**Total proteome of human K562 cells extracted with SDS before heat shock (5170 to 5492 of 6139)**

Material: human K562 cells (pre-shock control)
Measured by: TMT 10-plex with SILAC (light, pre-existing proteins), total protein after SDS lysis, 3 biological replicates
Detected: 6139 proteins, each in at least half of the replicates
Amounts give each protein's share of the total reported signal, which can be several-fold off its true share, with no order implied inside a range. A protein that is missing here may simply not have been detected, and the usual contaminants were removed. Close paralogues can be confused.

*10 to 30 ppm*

| Gene | Protein name |
| --- | --- |
| ABL2 | Tyrosine-protein kinase ABL2 |
| ADAM9 | Disintegrin and metalloproteinase domain-containing protein 9 |
| ADAT3 | Probable inactive tRNA-specific adenosine deaminase-like protein 3 |
| ADIPOR1 | Adiponectin receptor protein 1 |
| ADISSP | Adipose-secreted signaling protein |
| AK6 | Adenylate kinase isoenzyme 6 |
| AKAP11 | A-kinase anchor protein 11 |
| ALG10 | Dol-P-Glc:Glc(2)Man(9)GlcNAc(2)-PP-Dol alpha-1,2-glucosyltransferase |
| ALG13 | Putative bifunctional UDP-N-acetylglucosamine transferase and deubiquitinase ALG13 |
| ALG6 | Dolichyl pyrophosphate Man9GlcNAc2 alpha-1,3-glucosyltransferase |
| ALMS1 | Alstrom syndrome protein 1 |
| AP5M1 | AP-5 complex subunit mu-1 |
| APBA2 | Amyloid-beta A4 precursor protein-binding family A member 2 |
| APC | Adenomatous polyposis coli protein |
| ARFRP1 | ADP-ribosylation factor-related protein 1 |
| ARHGAP25 | Rho GTPase-activating protein 25 |
| ARHGAP5 | Rho GTPase-activating protein 5 |
| ARVCF | Armadillo repeat protein deleted in velo-cardio-facial syndrome |
| B3GLCT | Beta-1,3-glucosyltransferase |
| BCOR | BCL-6 corepressor |
| BCORL1 | BCL-6 corepressor-like protein 1 |
| C18ORF21 | UPF0711 protein C18orf21 |
| C6orf89 | Bombesin receptor-activated protein C6orf89 |
| C8orf82 | UPF0598 protein C8orf82 |
| CARNMT1 | Carnosine N-methyltransferase |
| CCDC115 | Coiled-coil domain-containing protein 115 |
| CCDC8 | Coiled-coil domain-containing protein 8 |
| CCNC | Cyclin-C |
| CCNL2 | Cyclin-L2 |
| CD81 | Tetraspanin |
| CDC7 | Cell division cycle 7-related protein kinase |
| CDK11A | Cyclin-dependent kinase 11A |
| CDK8 | Cyclin-dependent kinase 8 |
| CENPU | Centromere protein U |
| CEP76 | Centrosomal protein of 76 kDa |
| CERS5 | Ceramide synthase 5 |
| CXorf38 | Uncharacterized protein CXorf38 |
| CYRIA | CYFIP-related Rac1 interactor A |
| DDRGK1 | DDRGK domain-containing protein 1 |
| DHX34 | Probable ATP-dependent RNA helicase DHX34 |
| DNTTIP1 | Deoxynucleotidyltransferase terminal-interacting protein 1 |
| EAPP | E2F-associated phosphoprotein |
| EFR3A | Protein EFR3 homolog A |
| ESCO2 | N-acetyltransferase ESCO2 |
| FAM210B | Protein FAM210B, mitochondrial |
| FBXO9 | F-box only protein 9 |
| FCSK | L-fucose kinase |
| FGF2 | Fibroblast growth factor |
| FOXO3 | Forkhead box protein O3 |
| FOXP4 | Forkhead box protein P4 |
| GGCX | Vitamin K-dependent gamma-carboxylase |
| GNB4 | Guanine nucleotide-binding protein subunit beta-4 |
| GPBP1 | GC-rich promoter binding protein 1, isoform CRA_c |
| HSCB | Iron-sulfur cluster co-chaperone protein HscB |
| IFT74 | Intraflagellar transport protein 74 homolog |
| IGFBP2 | Insulin-like growth factor-binding protein 2 |
| INPP4A | Inositol polyphosphate-4-phosphatase type I A |
| ITPK1 | Inositol-tetrakisphosphate 1-kinase |
| KCNK5 | Potassium channel subfamily K member 5 |
| KIF16B | Kinesin-like protein KIF16B |
| KIF3B | Kinesin-like protein KIF3B |
| KLHL18 | Kelch-like protein 18 |
| LIAT1 | Protein LIAT1 |
| LPCAT3 | Lysophospholipid acyltransferase 5 |
| LPGAT1 | Acyl-CoA:lysophosphatidylglycerol acyltransferase 1 |
| LPIN3 | Phosphatidate phosphatase LPIN3 |
| MAFG | Transcription factor MafG |
| MAGEC2 | Melanoma-associated antigen C2 |
| MANBA | Beta-mannosidase |
| MAP3K3 | Mitogen-activated protein kinase kinase kinase 3 |
| MBOAT2 | Membrane-bound glycerophospholipid O-acyltransferase 2 |
| MED10 | Mediator of RNA polymerase II transcription subunit 10 |
| MED6 | Mediator of RNA polymerase II transcription subunit 6 |
| METTL8 | Methyltransferase-like protein 8 |
| MFSD1 | Lysosomal dipeptide transporter MFSD1 |
| MGST1 | Microsomal glutathione S-transferase 1 |
| MINK1 | Misshapen-like kinase 1 |
| MKL1 | MKL/myocardin-like protein 1 |
| MTERF4 | Transcription termination factor 4, mitochondrial |
| MTMR2 | Phosphatidylinositol-3,5-bisphosphate 3-phosphatase MTMR2 |
| NAA30 | N-alpha-acetyltransferase 30 |
| NAGA | Alpha-N-acetylgalactosaminidase |
| NCAM1 | Neural cell adhesion molecule 1 |
| NCOA6 | Nuclear receptor coactivator 6 |
| NCR3LG1 | Natural cytotoxicity triggering receptor 3 ligand 1 |
| NEB | Nebulin |
| NEFH | Neurofilament heavy polypeptide |
| NFKBIE | NF-kappa-B inhibitor epsilon |
| NOTCH1 | Neurogenic locus notch homolog protein 1 |
| NR2C2AP | Nuclear receptor 2C2-associated protein |
| NUDT1 | Oxidized purine nucleoside triphosphate hydrolase |
| PAN3 | PAN2-PAN3 deadenylation complex subunit PAN3 |
| PGM1 | Phosphoglucomutase-1 |
| PIP4P1 | Type 1 phosphatidylinositol 4,5-bisphosphate 4-phosphatase |
| POC5 | Centrosomal protein POC5 |
| POLE4 | DNA polymerase epsilon subunit 4 |
| PON2 | Paraoxonase 2, isoform CRA_a |
| POP4 | Ribonuclease P protein subunit p29 |
| PRR11 | Proline-rich protein 11 |
| PSEN1 | Presenilin |
| PTPMT1 | Phosphatidylglycerophosphatase and protein-tyrosine phosphatase 1 |
| RAB29 | Ras-related protein Rab-7L1 |
| RAD51C | DNA repair protein RAD51 homolog 3 |
| RBP5 | Retinol-binding protein 5 |
| RECQL4 | ATP-dependent DNA helicase Q4 |
| RELCH | RAB11-binding protein RELCH |
| RFT1 | Protein RFT1 homolog |
| RNF185 |  |
| RNF5 | E3 ubiquitin-protein ligase RNF5 |
| RNF7 | RING-box protein 2 |
| RRAGB | Ras-related GTP-binding protein B |
| RYBP | RING1 and YY1-binding protein |
| S100P | Protein S100-P |
| SCAI | Protein SCAI |
| SCAP | Sterol regulatory element-binding protein cleavage-activating protein |
| SFXN5 | Sideroflexin-5 |
| SLC35A1 | CMP-sialic acid transporter |
| SLC38A9 | Sodium-coupled neutral amino acid transporter 9 |
| SLC39A6 | Zinc transporter ZIP6 |
| SMYD2 | N-lysine methyltransferase SMYD2 |
| SNAPIN | SNARE-associated protein Snapin |
| SPARC | SPARC |
| SPCS1 | Signal peptidase complex subunit 1 |
| SRR | Serine racemase |
| STIL | SCL-interrupting locus protein |
| STK11 | Serine/threonine-protein kinase STK11 |
| THUMPD2 | U6 snRNA (guanine-N(2))-methyltransferase THUMPD2 |
| TMC6 | Transmembrane channel-like protein 6 |
| TMEM223 | Transmembrane protein 223 |
| TMEM38B | Transmembrane protein 38B, isoform CRA_b |
| TRIM5 | Tripartite motif-containing protein 5 |
| TSEN15 | tRNA-splicing endonuclease subunit Sen15 |
| TSPYL1 | Testis-specific Y-encoded-like protein 1 |
| TXNIP | Thioredoxin-interacting protein |
| TYK2 | Tyrosine-protein kinase |
| UQCRH | Cytochrome b-c1 complex subunit 6, mitochondrial |
| USP38 | Ubiquitin carboxyl-terminal hydrolase 38 |
| UTP23 | rRNA-processing protein UTP23 homolog |
| WASF1 | Actin-binding protein WASF1 |
| WASHC2C | WASH complex subunit 2C |
| WDR45 | WD repeat domain phosphoinositide-interacting protein 4 |
| WDR7 | WD repeat-containing protein 7 |
| WDR81 | WD repeat-containing protein 81 |
| WWC2 | Protein WWC2 |
| YDJC | Carbohydrate deacetylase |
| ZBED1 | E3 SUMO-protein ligase ZBED1 |
| ZFAND1 | AN1-type zinc finger protein 1 |
| ZNF239 | Zinc finger protein 239 |

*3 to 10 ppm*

| Gene | Protein |
| --- | --- |
| A0A087WV81 | Mannose-P-dolichol utilization defect 1 protein |
| ADSS1 | Adenylosuccinate synthetase isozyme 1 |
| ALAS1 | 5-aminolevulinate synthase, non-specific, mitochondrial |
| ALKBH1 | Nucleic acid dioxygenase ALKBH1 |
| ALKBH3 | Alpha-ketoglutarate-dependent dioxygenase alkB homolog 3 |
| ALKBH8 | tRNA (carboxymethyluridine(34)-5-O)-methyltransferase ALKBH8 |
| ALS2 | Alsin |
| AP1G2 | AP-1 complex subunit gamma-like 2 |
| ARRB2 | Beta-arrestin-2 |
| AUH | Methylglutaconyl-CoA hydratase, mitochondrial |
| AZI2 | 5-azacytidine-induced protein 2 |
| BAG4 | BAG family molecular chaperone regulator 4 |
| BAHD1 | Bromo adjacent homology domain-containing 1 protein |
| BAK1 | Bcl-2 homologous antagonist/killer |
| BCL7A | B-cell CLL/lymphoma 7 protein family member A |
| BCL7C | B-cell CLL/lymphoma 7 protein family member C |
| BHMT | Betaine--homocysteine S-methyltransferase 1 |
| BPHL | Serine hydrolase BPHL |
| BRPF3 | Bromodomain and PHD finger-containing protein 3 |
| C11ORF57 | NKAP domain containing 1 |
| C12ORF57 | Protein C10 |
| C1GALT1 | Glycoprotein-N-acetylgalactosamine 3-beta-galactosyltransferase 1 |
| C2ORF88 | Small membrane A-kinase anchor protein |
| CAAP1 | Caspase activity and apoptosis inhibitor 1 |
| CAMLG | Guided entry of tail-anchored proteins factor CAMLG |
| CBFA2T2 | Protein CBFA2T2 |
| CCDC61 | Centrosomal protein CCDC61 |
| CCNY | Cyclin-Y |
| CDC6 | Cell division control protein 6 homolog |
| CENPJ | Centromere protein J |
| CENPK | Centromere protein K |
| CENPM | Centromere protein M |
| CEP192 | Centrosomal protein of 192 kDa |
| CLN3 | Battenin |
| CNTN1 | Contactin-1 |
| CNTRL | Centriolin |
| COL2A1 | Collagen alpha-1(II) chain |
| COMMD5 | COMM domain-containing protein 5 |
| COPS8 | COP9 signalosome complex subunit 8 |
| CSNK1G2 | Casein kinase I isoform gamma-2 |
| CST3 | Cystatin-C |
| CYB5R2 | NADH-cytochrome b5 reductase 2 |
| CYBRD1 | Plasma membrane ascorbate-dependent reductase CYBRD1 |
| CYTH1 | Cytohesin-1 |
| DDAH1 | N(G),N(G)-dimethylarginine dimethylaminohydrolase 1 |
| DENND1A | DENN domain-containing protein 1A |
| DENND4B | DENN domain-containing protein 4B |
| DNLZ | DNL-type zinc finger protein |
| DSTYK | Dual serine/threonine and tyrosine protein kinase |
| DYNC2H1 | Cytoplasmic dynein 2 heavy chain 1 |
| EBAG9 | Receptor-binding cancer antigen-expressed on SiSo cells |
| EDRF1 | Erythroid differentiation-related factor 1 |
| ELMO1 | Engulfment and cell motility protein 1 |
| ENOSF1 | Mitochondrial enolase superfamily member 1 |
| ERCC4 | DNA repair endonuclease XPF |
| EVI5 | Ecotropic viral integration site 5 protein homolog |
| EXOC3L2 | Exocyst complex component 3-like protein 2 |
| FAM193A | Protein FAM193A |
| FAM213B | Prostamide/prostaglandin F synthase |
| FAM8A1 | Protein FAM8A1 |
| FBXO11 | F-box only protein 11 |
| FBXO42 | F-box only protein 42 |
| FHIP2A | FHF complex subunit HOOK interacting protein 2A |
| GCSH | Glycine cleavage system H protein, mitochondrial |
| GMIP | GEM-interacting protein |
| HYCC1 | Hyccin |
| ICA1 | Islet cell autoantigen 1 |
| IQCB1 | IQ calmodulin-binding motif-containing protein 1 |
| JARID2 | Protein Jumonji |
| JMY | Junction-mediating and -regulatory protein |
| KDM8 | Bifunctional peptidase and arginyl-hydroxylase JMJD5 |
| KIZ | Centrosomal protein kizuna |
| KLHL11 | Kelch-like protein 11 |
| KXD1 | KxDL motif-containing protein 1 |
| L1RE1 | LINE-1 retrotransposable element ORF1 protein |
| LENG1 | Leukocyte receptor cluster member 1 |
| LPIN2 | Phosphatidate phosphatase LPIN2 |
| MARCHF5 | E3 ubiquitin-protein ligase MARCHF5 |
| MBTPS1 | Membrane-bound transcription factor site-1 protease |
| MED13 | Mediator of RNA polymerase II transcription subunit 13 |
| MEF2C | Myocyte-specific enhancer factor 2C |
| MICAL2 | [F-actin]-monooxygenase MICAL2 |
| MID1IP1 | Mid1-interacting protein 1 |
| MIX23 | Protein MIX23 |
| MND1 | Meiotic nuclear division protein 1 homolog |
| MRPL55 | Large ribosomal subunit protein mL55 |
| MTFR1L | Mitochondrial fission regulator 1-like |
| MXRA8 | Matrix remodeling-associated protein 8 |
| NAA11 | N-alpha-acetyltransferase 11 |
| NAA38 | N-alpha-acetyltransferase 38, NatC auxiliary subunit |
| NCOA1 | Nuclear receptor coactivator 1 |
| NDFIP1 | NEDD4 family-interacting protein 1 |
| NDUFB8 | NADH dehydrogenase [ubiquinone] 1 beta subcomplex subunit 8, mitochondrial |
| NME2P1 | Putative nucleoside diphosphate kinase |
| NT5DC3 | 5'-nucleotidase domain-containing protein 3 |
| P4HA2 | Prolyl 4-hydroxylase subunit alpha-2 |
| PAGE1 | P antigen family member 1 |
| PAN2 | PAN2-PAN3 deadenylation complex catalytic subunit PAN2 |
| PANK3 | Pantothenate kinase 3 |
| PEX13 | Peroxisomal membrane protein PEX13 |
| PGM2L1 | Glucose 1,6-bisphosphate synthase |
| PHACTR2 | Phosphatase and actin regulator |
| PIAS2 | E3 SUMO-protein ligase PIAS2 |
| PJA2 | E3 ubiquitin-protein ligase Praja-2 |
| PKP4 | Plakophilin-4 |
| PLEKHF1 | Pleckstrin homology domain-containing family F member 1 |
| PMM1 | Phosphomannomutase 1 |
| PNMA8A | Paraneoplastic antigen-like protein 8A |
| POLR3G | DNA-directed RNA polymerase III subunit RPC7 |
| POP7 | Ribonuclease P protein subunit p20 |
| PPM1E | Protein phosphatase 1E |
| PPP1R21 | Protein phosphatase 1 regulatory subunit 21 |
| PPP2R2D | Serine/threonine-protein phosphatase 2A 55 kDa regulatory subunit B delta isoform |
| PPP2R3C | Serine/threonine-protein phosphatase 2A regulatory subunit B'' subunit gamma |
| PPP6R2 | Serine/threonine-protein phosphatase 6 regulatory subunit 2 |
| PRKACB | cAMP-dependent protein kinase catalytic subunit beta |
| PRKD3 | Serine/threonine-protein kinase D3 |
| PSMC3IP | Homologous-pairing protein 2 homolog |
| PTDSS2 | Phosphatidylserine synthase 2 |
| PTPRS | Receptor-type tyrosine-protein phosphatase S |
| RAB43 | Ras-related protein Rab-43 |
| RAB5IF | GEL complex subunit OPTI |
| RAI1 | Retinoic acid-induced protein 1 |
| RALGAPA1 | Ral GTPase-activating protein subunit alpha-1 |
| RC3H1 | Roquin-1 |
| RCCD1 | RCC1 domain-containing protein 1 |
| RCE1 | CAAX prenyl protease 2 |
| RNF126 | E3 ubiquitin-protein ligase RNF126 |
| S100A8 | Protein S100-A8 |
| SEL1L | Protein sel-1 homolog 1 |
| SETMAR | Histone-lysine N-methyltransferase SETMAR |
| SIL1 | Nucleotide exchange factor SIL1 |
| SLC35D1 | Nucleotide sugar transporter SLC35D1 |
| SLC35E1 | Solute carrier family 35 member E1 |
| SLC39A11 | Zinc transporter ZIP11 |
| SLC7A1 | High affinity cationic amino acid transporter 1 |
| SLC9A6 | Sodium/hydrogen exchanger 6 |
| STAR | Steroidogenic acute regulatory protein, mitochondrial |
| STX2 | Syntaxin-2 |
| SURF1 | Surfeit locus protein 1 |
| SURF2 | Surfeit locus protein 2 |
| SZRD1 | SUZ RNA-binding domain-containing |
| TAB2 | TGF-beta-activated kinase 1 and MAP3K7-binding protein 2 |
| TAF5L | TAF5-like RNA polymerase II p300/CBP-associated factor-associated factor 65 kDa subunit 5L |
| TARS3 | Threonine--tRNA ligase 2, cytoplasmic |
| TBC1D2B | TBC1 domain family member 2B |
| TBC1D7 | TBC1 domain family member 7 |
| TBL1X | F-box-like/WD repeat-containing protein TBL1X |
| TCAF2 | TRPM8 channel-associated factor 2 |
| TCF25 | Ribosome quality control complex subunit TCF25 |
| TCP11L1 | T-complex protein 11-like protein 1 |
| TIMM9 | Mitochondrial import inner membrane translocase subunit Tim9 |
| TJAP1 | Tight junction-associated protein 1 |
| TMEM126B | Complex I assembly factor TMEM126B, mitochondrial |
| TMEM160 | Transmembrane protein 160 |
| TMEM59 | Transmembrane protein 59 |
| TMX4 | Thioredoxin-related transmembrane protein 4 |
| TRAF7 | E3 ubiquitin-protein ligase TRAF7 |
| TRIM38 | E3 ubiquitin-protein ligase TRIM38 |
| TRIM41 | E3 ubiquitin-protein ligase TRIM41 |
| TRPM7 | Transient receptor potential cation channel subfamily M member 7 |
| TSC1 | Hamartin |
| TTL | Tubulin--tyrosine ligase |
| UAP1L1 | UDP-N-acetylhexosamine pyrophosphorylase-like protein 1 |
| UBAC2 | Ubiquitin-associated domain-containing protein 2 |
| UBE3D | E3 ubiquitin-protein ligase E3D |
| VPS37A | Vacuolar protein sorting-associated protein 37A |
| WDR83 | WD repeat domain-containing protein 83 |
| YIPF3 | Protein YIPF3 |
| ZBTB9 | Zinc finger and BTB domain-containing protein 9 |
| ZFYVE27 | Protrudin |
| ZNF131 | Zinc finger protein 131 |
| ZNF22 | Zinc finger protein 22 |
| ZWINT | Outer kinetochore KNL1 complex subunit ZWINT |
| ZZZ3 | ZZ-type zinc finger-containing protein 3 |